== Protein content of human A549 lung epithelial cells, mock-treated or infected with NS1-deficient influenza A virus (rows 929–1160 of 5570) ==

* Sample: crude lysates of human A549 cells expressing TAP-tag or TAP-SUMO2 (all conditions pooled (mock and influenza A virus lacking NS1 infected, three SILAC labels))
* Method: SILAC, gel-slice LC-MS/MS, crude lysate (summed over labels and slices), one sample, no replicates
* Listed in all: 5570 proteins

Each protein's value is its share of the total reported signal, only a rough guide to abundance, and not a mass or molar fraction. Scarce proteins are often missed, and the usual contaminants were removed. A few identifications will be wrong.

Rank,Symbol,Description,Matched species,Share (%)
929,RPA1,Replication protein A 70 kDa DNA-binding subunit,Homo sapiens,0.012
930,EIF3G,Eukaryotic translation initiation factor 3 subunit G,Homo sapiens,0.012
931,FTSJ3,pre-rRNA 2'-O-ribose RNA methyltransferase FTSJ3,Homo sapiens,0.012
932,RECQL,ATP-dependent DNA helicase Q1,Homo sapiens,0.012
933,ATP6V1B2,"V-type proton ATPase subunit B, brain isoform",Homo sapiens,0.012
934,GSTK1,Glutathione S-transferase kappa 1,Homo sapiens,0.012
935,ATP6V1A,V-type proton ATPase catalytic subunit A,Homo sapiens,0.012
936,TRIM25,E3 ubiquitin/ISG15 ligase TRIM25,Homo sapiens,0.012
937,SLC25A13,"Electrogenic aspartate/glutamate antiporter SLC25A13, mitochondrial",Homo sapiens,0.012
938,SUMO3,Small ubiquitin-related modifier 3,Homo sapiens,0.012
939,SARNP,SAP domain-containing ribonucleoprotein,Homo sapiens,0.012
940,SLC12A2,Solute carrier family 12 member 2,Homo sapiens,0.012
941,STOM,Stomatin,Homo sapiens,0.012
942,VBP1,Prefoldin subunit 3,Homo sapiens,0.012
943,EPB41L2,Band 4.1-like protein 2,Homo sapiens,0.012
944,UBAP2L,Ubiquitin-associated protein 2-like,Homo sapiens,0.012
945,FARSA,Phenylalanine--tRNA ligase alpha subunit,Homo sapiens,0.012
946,SRC,Proto-oncogene tyrosine-protein kinase Src,Homo sapiens,0.012
947,HCFC1,Host cell factor 1,Homo sapiens,0.012
948,COPS8,COP9 signalosome complex subunit 8,Homo sapiens,0.012
949,BRIX1,Ribosome biogenesis protein BRX1 homolog,Homo sapiens,0.012
950,ATXN2L,Ataxin-2-like protein,Homo sapiens,0.012
951,SEC24C,Protein transport protein Sec24C,Homo sapiens,0.012
952,KHDRBS1,"KH domain-containing, RNA-binding, signal transduction-associated protein 1",Homo sapiens,0.012
953,EFL1,Elongation factor-like GTPase 1,Homo sapiens,0.012
954,NOMO1,BOS complex subunit NOMO1,Homo sapiens,0.012
955,CPS1,"Carbamoyl-phosphate synthase [ammonia], mitochondrial",Homo sapiens,0.012
956,COMT,Catechol O-methyltransferase,Homo sapiens,0.012
957,MLEC,Malectin,Homo sapiens,0.012
958,PHGDH,D-3-phosphoglycerate dehydrogenase,Homo sapiens,0.012
959,EIF2A,Eukaryotic translation initiation factor 2A,Homo sapiens,0.012
960,TSN,Translin,Homo sapiens,0.012
961,EIF3J,Eukaryotic translation initiation factor 3 subunit J,Homo sapiens,0.012
962,NANS,N-acetylneuraminate-9-phosphate synthase,Homo sapiens,0.012
963,GNPDA1,Glucosamine-6-phosphate deaminase 1,Homo sapiens,0.012
964,EHD2,EH domain-containing protein 2,Homo sapiens,0.012
965,ALDH9A1,4-trimethylaminobutyraldehyde dehydrogenase,Homo sapiens,0.012
966,AP2A2,AP-2 complex subunit alpha-2,Homo sapiens,0.012
967,TXNDC17,Thioredoxin domain-containing protein 17,Homo sapiens,0.012
968,LGALS3,Galectin-3,Homo sapiens,0.012
969,RPS6KA3,Ribosomal protein S6 kinase alpha-3,Homo sapiens,0.012
970,DIAPH1,Protein diaphanous homolog 1,Homo sapiens,0.012
971,RAB6A,Ras-related protein Rab-6A,Homo sapiens,0.012
972,SF3A3,Splicing factor 3A subunit 3,Homo sapiens,0.012
973,POLR2E,"DNA-directed RNA polymerases I, II, and III subunit RPABC1",Homo sapiens,0.012
974,PRPF6,Pre-mRNA-processing factor 6,Homo sapiens,0.012
975,FAF2,FAS-associated factor 2,Homo sapiens,0.012
976,ACIN1,Apoptotic chromatin condensation inducer 1,Homo sapiens,0.012
977,MISP,Mitotic interactor and substrate of PLK1,Homo sapiens,0.011
978,ROCK2,Rho-associated protein kinase 2,Homo sapiens,0.011
979,RHOG,Rho-related GTP-binding protein RhoG,Homo sapiens,0.011
980,TWF2,Twinfilin-2,Homo sapiens,0.011
981,USO1,General vesicular transport factor p115,Homo sapiens,0.011
982,NCAPG,Condensin complex subunit 3,Homo sapiens,0.011
983,TMED9,Transmembrane emp24 domain-containing protein 9,Homo sapiens,0.011
984,RAD23B,UV excision repair protein RAD23 homolog B,Homo sapiens,0.011
985,COX4I1,"Cytochrome c oxidase subunit 4 isoform 1, mitochondrial",Homo sapiens,0.011
986,MRTO4,mRNA turnover protein 4 homolog,Homo sapiens,0.011
987,PMM2,Phosphomannomutase 2,Homo sapiens,0.011
988,EIF2AK2,"Interferon-induced, double-stranded RNA-activated protein kinase",Homo sapiens,0.011
989,RTTN,Rotatin,Homo sapiens,0.011
990,EIF3H,Eukaryotic translation initiation factor 3 subunit H,Homo sapiens,0.011
991,VAPA,Vesicle-associated membrane protein-associated protein A,Homo sapiens,0.011
992,RAB18,Ras-related protein Rab-18,Homo sapiens,0.011
993,NUCB1,Nucleobindin-1,Homo sapiens,0.011
994,AKAP12,A-kinase anchor protein 12,Homo sapiens,0.011
995,MYO18A,Unconventional myosin-XVIIIa,Homo sapiens,0.011
996,NUP133,Nuclear pore complex protein Nup133,Homo sapiens,0.011
997,GNAI3,Guanine nucleotide-binding protein G(i) subunit alpha-3,Homo sapiens,0.011
998,CRK,Adapter molecule crk,Homo sapiens,0.011
999,NUP214,Nuclear pore complex protein Nup214,Homo sapiens,0.011
1000,UQCRFS1/UQCRFS1P1,"Cytochrome b-c1 complex subunit Rieske, mitochondrial",Homo sapiens,0.011
1001,NUP160,Nuclear pore complex protein Nup160,Homo sapiens,0.011
1002,SF1,Splicing factor 1,Homo sapiens,0.011
1003,SUPT6H,Transcription elongation factor SPT6,Homo sapiens,0.011
1004,NOLC1,Nucleolar and coiled-body phosphoprotein 1,Homo sapiens,0.011
1005,SYMPK,Symplekin,Homo sapiens,0.011
1006,ANKFY1,Rabankyrin-5,Homo sapiens,0.011
1007,DHX29,ATP-dependent RNA helicase DHX29,Homo sapiens,0.011
1008,NDUFV1,"NADH dehydrogenase [ubiquinone] flavoprotein 1, mitochondrial",Homo sapiens,0.011
1009,PSMB7,Proteasome subunit beta type-7,Homo sapiens,0.011
1010,PDLIM5,PDZ and LIM domain protein 5,Homo sapiens,0.011
1011,SERPINB6,Serpin B6,Homo sapiens,0.011
1012,METAP2,Methionine aminopeptidase 2,Homo sapiens,0.011
1013,POLR2B,DNA-directed RNA polymerase II subunit RPB2,Homo sapiens,0.011
1014,BZW2,eIF5-mimic protein 1,Homo sapiens,0.011
1015,DECR1,"2,4-dienoyl-CoA reductase [(3E)-enoyl-CoA-producing], mitochondrial",Homo sapiens,0.011
1016,RBM4/RBM4B,RNA-binding protein 4,Homo sapiens,0.011
1017,NPM3,Nucleoplasmin-3,Homo sapiens,0.011
1018,ACAA2,"3-ketoacyl-CoA thiolase, mitochondrial",Homo sapiens,0.011
1019,RFC5,Replication factor C subunit 5,Homo sapiens,0.011
1020,AGPS,"Alkyldihydroxyacetonephosphate synthase, peroxisomal",Homo sapiens,0.011
1021,PCYOX1,Prenylcysteine oxidase 1,Homo sapiens,0.011
1022,CALU,Calumenin,Homo sapiens,0.011
1023,CYB5A,Cytochrome b5,Homo sapiens,0.011
1024,USP14,Ubiquitin carboxyl-terminal hydrolase 14,Homo sapiens,0.011
1025,MPRIP,Myosin phosphatase Rho-interacting protein,Homo sapiens,0.011
1026,CLIP1,CAP-Gly domain-containing linker protein 1,Homo sapiens,0.011
1027,SDCBP,Syntenin-1,Homo sapiens,0.011
1028,MYH14,Myosin-14,Homo sapiens,0.011
1029,DNMT1,DNA (cytosine-5)-methyltransferase 1,Homo sapiens,0.011
1030,GALK1,Galactokinase,Homo sapiens,0.011
1031,FDPS,Farnesyl pyrophosphate synthase,Homo sapiens,0.011
1032,ZYX,Zyxin,Homo sapiens,0.011
1033,ANP32E,Acidic leucine-rich nuclear phosphoprotein 32 family member E,Homo sapiens,0.011
1034,SRP54,Signal recognition particle subunit SRP54,Homo sapiens,0.011
1035,GSS,Glutathione synthetase,Homo sapiens,0.011
1036,ACOT1/ACOT2,Acyl-coenzyme A thioesterase 1,Homo sapiens,0.011
1037,POLD1,DNA polymerase delta catalytic subunit,Homo sapiens,0.01
1038,BAZ1B,Tyrosine-protein kinase BAZ1B,Homo sapiens,0.01
1039,SNRPD3,Small nuclear ribonucleoprotein Sm D3,Homo sapiens,0.01
1040,SAR1B,Small COPII coat GTPase SAR1B,Homo sapiens,0.01
1041,NDUFS2,"NADH dehydrogenase [ubiquinone] iron-sulfur protein 2, mitochondrial",Homo sapiens,0.01
1042,NUP210,Nuclear pore membrane glycoprotein 210,Homo sapiens,0.01
1043,NLRP2,"NACHT, LRR and PYD domains-containing protein 2",Homo sapiens,0.01
1044,ANXA6,Annexin A6,Homo sapiens,0.01
1045,UTP20,Small subunit processome component 20 homolog,Homo sapiens,0.01
1046,GOLGB1,Golgin subfamily B member 1,Homo sapiens,0.01
1047,SAFB2,Scaffold attachment factor B2,Homo sapiens,0.01
1048,VPS13C,Intermembrane lipid transfer protein VPS13C,Homo sapiens,0.01
1049,SURF4,Surfeit locus protein 4,Homo sapiens,0.01
1050,CCAR1,Cell division cycle and apoptosis regulator protein 1,Homo sapiens,0.01
1051,DHX30,ATP-dependent RNA helicase DHX30,Homo sapiens,0.01
1052,ITPA,Inosine triphosphate pyrophosphatase,Homo sapiens,0.01
1053,HBS1L,HBS1-like protein,Homo sapiens,0.01
1054,RAB21,Ras-related protein Rab-21,Homo sapiens,0.01
1055,DYNC1LI1,Cytoplasmic dynein 1 light intermediate chain 1,Homo sapiens,0.01
1056,CEBPZ,CCAAT/enhancer-binding protein zeta,Homo sapiens,0.01
1057,SMARCA5,SWI/SNF-related matrix-associated actin-dependent regulator of chromatin subfamily A member 5,Homo sapiens,0.01
1058,MYG1,MYG1 exonuclease,Homo sapiens,0.01
1059,CUL1,Cullin-1,Homo sapiens,0.01
1060,ABCC3,ATP-binding cassette sub-family C member 3,Homo sapiens,0.01
1061,COPG2,Coatomer subunit gamma-2,Homo sapiens,0.01
1062,SMARCA1,SWI/SNF-related matrix-associated actin-dependent regulator of chromatin subfamily A member 1,Homo sapiens,0.01
1063,DRG1,Developmentally-regulated GTP-binding protein 1,Homo sapiens,0.01
1064,DYNC1I2,Cytoplasmic dynein 1 intermediate chain 2,Homo sapiens,0.0099
1065,ADSL,Adenylosuccinate lyase,Homo sapiens,0.0099
1066,RBM39,RNA-binding protein 39,Homo sapiens,0.0099
1067,TPP2,Tripeptidyl-peptidase 2,Homo sapiens,0.0099
1068,CBX5,Chromobox protein homolog 5,Homo sapiens,0.0099
1069,COX5A,"Cytochrome c oxidase subunit 5A, mitochondrial",Homo sapiens,0.0098
1070,CA12,Carbonic anhydrase 12,Homo sapiens,0.0098
1071,CNTN1,Contactin-1,Homo sapiens,0.0098
1072,MAGOHB,Protein mago nashi homolog 2,Homo sapiens,0.0098
1073,POLA1,DNA polymerase alpha catalytic subunit,Homo sapiens,0.0098
1074,IL18,Interleukin-18,Homo sapiens,0.0098
1075,ESYT2,Extended synaptotagmin-2,Homo sapiens,0.0098
1076,VPS26A,Vacuolar protein sorting-associated protein 26A,Homo sapiens,0.0098
1077,DDX27,Probable ATP-dependent RNA helicase DDX27,Homo sapiens,0.0098
1078,NUTF2,Nuclear transport factor 2,Homo sapiens,0.0097
1079,SLC27A2,Long-chain fatty acid transport protein 2,Homo sapiens,0.0097
1080,NOC2L,Nucleolar complex protein 2 homolog,Homo sapiens,0.0097
1081,UBE2K,Ubiquitin-conjugating enzyme E2 K,Homo sapiens,0.0097
1082,CMPK1,UMP-CMP kinase,Homo sapiens,0.0097
1083,HLA-A,"HLA class I histocompatibility antigen, A alpha chain",Homo sapiens,0.0097
1084,DNAJC9,DnaJ homolog subfamily C member 9,Homo sapiens,0.0097
1085,SNX1,Sorting nexin-1,Homo sapiens,0.0097
1086,SRSF10,Serine/arginine-rich splicing factor 10,Homo sapiens,0.0096
1087,PARP14,Protein mono-ADP-ribosyltransferase PARP14,Homo sapiens,0.0096
1088,PLAA,Phospholipase A-2-activating protein,Homo sapiens,0.0096
1089,RPL29,Large ribosomal subunit protein eL29,Homo sapiens,0.0096
1090,PDS5A,Sister chromatid cohesion protein PDS5 homolog A,Homo sapiens,0.0096
1091,ARL3,ADP-ribosylation factor-like protein 3,Homo sapiens,0.0096
1092,EPHA2,Ephrin type-A receptor 2,Homo sapiens,0.0096
1093,HSPA4L,Heat shock 70 kDa protein 4L,Homo sapiens,0.0096
1094,UBA6,Ubiquitin-like modifier-activating enzyme 6,Homo sapiens,0.0095
1095,SDHB,"Succinate dehydrogenase [ubiquinone] iron-sulfur subunit, mitochondrial",Homo sapiens,0.0095
1096,WRN,Bifunctional 3'-5' exonuclease/ATP-dependent helicase WRN,Homo sapiens,0.0095
1097,PABPC4,Polyadenylate-binding protein 4,Homo sapiens,0.0094
1098,EIF1AX/EIF1AY,"Eukaryotic translation initiation factor 1A, X-chromosomal",Homo sapiens,0.0094
1099,LETM1,Mitochondrial proton/calcium exchanger protein,Homo sapiens,0.0094
1100,CSTB,Cystatin-B,Homo sapiens,0.0094
1101,MAPK1,Mitogen-activated protein kinase 1,Homo sapiens,0.0094
1102,NAA10,N-alpha-acetyltransferase 10,Homo sapiens,0.0094
1103,THOC2,THO complex subunit 2,Homo sapiens,0.0094
1104,TUBB2A,Tubulin beta-2A chain,Homo sapiens,0.0094
1105,TECR,Very-long-chain enoyl-CoA reductase,Homo sapiens,0.0094
1106,M,Matrix protein 1,Influenza A virus,0.0094
1107,LRRFIP1,Leucine-rich repeat flightless-interacting protein 1,Homo sapiens,0.0093
1108,SRPRB,Signal recognition particle receptor subunit beta,Homo sapiens,0.0093
1109,PFKM,"ATP-dependent 6-phosphofructokinase, muscle type",Homo sapiens,0.0093
1110,RPL38,Large ribosomal subunit protein eL38,Homo sapiens,0.0093
1111,SRI,Sorcin,Homo sapiens,0.0093
1112,HTATIP2,Protein HTATIP2,Homo sapiens,0.0093
1113,UBTF,Nucleolar transcription factor 1,Homo sapiens,0.0093
1114,SORD,Sorbitol dehydrogenase,Homo sapiens,0.0093
1115,PDCD6,Programmed cell death protein 6,Homo sapiens,0.0092
1116,SARS1,"Serine--tRNA ligase, cytoplasmic",Homo sapiens,0.0092
1117,TFG,Protein TFG,Homo sapiens,0.0092
1118,LMAN1,Protein ERGIC-53,Homo sapiens,0.0092
1119,SKIC8,Superkiller complex protein 8,Homo sapiens,0.0092
1120,SUGT1,Protein SGT1 homolog,Homo sapiens,0.0092
1121,ERGIC1,Endoplasmic reticulum-Golgi intermediate compartment protein 1,Homo sapiens,0.0092
1122,SLK,STE20-like serine/threonine-protein kinase,Homo sapiens,0.0092
1123,RAD50,DNA repair protein RAD50,Homo sapiens,0.0092
1124,TCERG1,Transcription elongation regulator 1,Homo sapiens,0.0092
1125,NEFM,Neurofilament medium polypeptide,Homo sapiens,0.0092
1126,ITGAV,Integrin alpha-V,Homo sapiens,0.0092
1127,LRRC47,Leucine-rich repeat-containing protein 47,Homo sapiens,0.0092
1128,COPS4,COP9 signalosome complex subunit 4,Homo sapiens,0.0092
1129,PMVK,Phosphomevalonate kinase,Homo sapiens,0.0092
1130,YBX3,Y-box-binding protein 3,Homo sapiens,0.0092
1131,NUP98,Nuclear pore complex protein Nup98-Nup96,Homo sapiens,0.0092
1132,H0YC42,Tumor protein D52,Homo sapiens,0.0091
1133,TMEM33,Transmembrane protein 33,Homo sapiens,0.0091
1134,DOCK5,Dedicator of cytokinesis protein 5,Homo sapiens,0.0091
1135,ACOT7,Cytosolic acyl coenzyme A thioester hydrolase,Homo sapiens,0.0091
1136,ABCC2,ATP-binding cassette sub-family C member 2,Homo sapiens,0.009
1137,LAMP1,Lysosome-associated membrane glycoprotein 1,Homo sapiens,0.009
1138,NTPCR,Cancer-related nucleoside-triphosphatase,Homo sapiens,0.009
1139,SNRNP40,U5 small nuclear ribonucleoprotein 40 kDa protein,Homo sapiens,0.009
1140,ALDH1B1,"Aldehyde dehydrogenase X, mitochondrial",Homo sapiens,0.009
1141,ALCAM,CD166 antigen,Homo sapiens,0.009
1142,GDI1,Rab GDP dissociation inhibitor alpha,Homo sapiens,0.0089
1143,COPE,Coatomer subunit epsilon,Homo sapiens,0.0089
1144,EDC4,Enhancer of mRNA-decapping protein 4,Homo sapiens,0.0089
1145,IMPA1,Inositol monophosphatase 1,Homo sapiens,0.0089
1146,ANPEP,Aminopeptidase N,Homo sapiens,0.0089
1147,PAFAH1B2,Platelet-activating factor acetylhydrolase IB subunit alpha2,Homo sapiens,0.0089
1148,TRA2B,Transformer-2 protein homolog beta,Homo sapiens,0.0089
1149,MAT2B,Methionine adenosyltransferase 2 subunit beta,Homo sapiens,0.0088
1150,IKBIP,Inhibitor of nuclear factor kappa-B kinase-interacting protein,Homo sapiens,0.0088
1151,SCRIB,Protein scribble homolog,Homo sapiens,0.0088
1152,CBX1,Chromobox protein homolog 1,Homo sapiens,0.0088
1153,PTMA,Prothymosin alpha,Homo sapiens,0.0088
1154,PSMD10,26S proteasome non-ATPase regulatory subunit 10,Homo sapiens,0.0088
1155,DNAJC7,DnaJ homolog subfamily C member 7,Homo sapiens,0.0088
1156,DDX23,Probable ATP-dependent RNA helicase DDX23,Homo sapiens,0.0087
1157,ERLIN2,Erlin-2,Homo sapiens,0.0087
1158,SSR1,Translocon-associated protein subunit alpha,Homo sapiens,0.0087
1159,BOP1,Ribosome biogenesis protein BOP1,Homo sapiens,0.0087
1160,PPP2R2A,Serine/threonine-protein phosphatase 2A 55 kDa regulatory subunit B alpha isoform,Homo sapiens,0.0087